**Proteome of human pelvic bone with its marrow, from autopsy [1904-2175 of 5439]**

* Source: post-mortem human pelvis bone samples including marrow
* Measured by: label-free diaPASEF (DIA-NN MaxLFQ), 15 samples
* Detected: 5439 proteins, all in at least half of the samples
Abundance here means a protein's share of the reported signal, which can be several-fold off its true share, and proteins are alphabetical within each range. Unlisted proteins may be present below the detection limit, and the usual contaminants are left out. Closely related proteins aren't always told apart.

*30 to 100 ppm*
ACAA1; ACP2; ACTR1A; ADAR; ADD3; ADGRG3; ADPGK; AGA; ALDH16A1; ALDH3B1; ALDH7A1; ANKFY1; APAF1; APBB1IP; ARHGAP9; ARRB2; ASL; ASNS; ASPH; ATP6V1H; BAZ1B; BIN2; BLTP2; BUD31; C8B; CAB39L; CAPRIN1; CASP6; CAVIN1.
CAVIN2; CBR3; CBX5; CCAR1; CCDC168; CCDC174; CCDC47; CCNK; CCZ1B/CCZ1; CD2BP2; CD74; CDC5L; CEBPE; CEP135; CFP; CHERP; CISD1; CKB; CLIC2; CNOT1; COL4A1; COPE; CST7; CTNNA1; CTPS1; CTSA; CUL4A; CWF19L1; CYGB.
DDI2; DEF6; DGLUCY; DMD; DNAJA4; DNAJB1; DPM3; DPYD; EARS2; EIF2AK1; EMC1; EML3; EML4; EPB41L3; EPPK1/PLEC; ERLIN2; EXOC5; FAF1; FAM120A; FBXO7; FGD3; FNBP1; FOCAD; GABARAPL2; GALM; GALNS; GATM; GDI1; GFPT1.
GIMAP4; GLA; GMDS; GNB2; GNB4; GNS; GP5; GRHPR; GRK6; GRPEL1; GTF2F2; HBZ; HDHD3; HERC2; HM13; HNRNPH2; IARS2; IDE; IDH3B; IDH3G; IGKV4-1; IGLV3-16; IPO7; ISG15; ISG20; KDM3B; KIF2A; KLHL40; KPNA2.
LAMA4; LETM1; LGALS9B/LGALS9C; LIG3; LNPK; LRRFIP2; LSM1; LSM4; MAD2L1; MAN2A1; MAP3K3; MAP3K5; MBNL1; MCCC1; MCCC2; MCU; MGAM; MINPP1; MMS19; MRC1; MRPL37; MRPL47; MRPL58; MRPS2; MRPS23; MT-ND2; MTMR6; MYH2; MYH7B/MYH3/MYH1/….
MYO9B; NACA; NADSYN1; NCBP1; NDST2; NDUFA2; NDUFB1; NDUFB6; NDUFB9; NEURL4; NFKB1; NIBAN1; NME3; NRDC; NT5E; NUDCD2; NUDT16; NUP107; NUP98; OAS2; OAS3; PARVG; PCBD2; PCK2; PDLIM1; PDXDC1; PECAM1; PFDN5; PGAM2.
PGP; PHF5A; PIK3R1; PIN1; PITRM1; PLEKHO2; PLIN1; PLIN4; PLPBP; POLR2A; POLR2C; PPP6R1; PRC1; PREX1; PRKAA1; PRKAR2A; PRKCB; PRPF3; PRPSAP2; PTRHD1; PWP1; QDPR; QPRT; RAB3D; RAB5B; RABGAP1L; RAP2A/RAP2B/RAP2C; RBM17; RBM22.
RBM38; RBM4; RECQL; RELA; RENBP; RFC5; RNF213; RNF40; ROCK1; RTRAF; SCRN2; SDCBP; SEC61A1; SEL1L; SERPINA5; SERPINB9; SH3BP1; SHMT1; SIRPA; SKAP2; SLC25A4; SLC25A6; SLK; SMARCA2/SMARCA4; SMARCC2; SMS; SNRPB2; SORL1; SPAG9.
SPOUT1; SPP2; SRGN; SRM; SRP72; STAG2; STRBP; STX7; SUCLG2; SUMF2; SUPT6H; SYTL1; TAGLN; TANGO2; TBC1D15; TCP11L1; THEM6; THY1; TIMM13; TMOD1; TMPO; TNPO1; TP53I3; TPM2; TRADD; TRAPPC8; TUBB8; TWF1; TXNDC17.
UBE2D2; UBL4A; UFM1; VAMP7; VAPB; VPS25; WASHC4; WDR26; WNK1; XPOT; ZYX.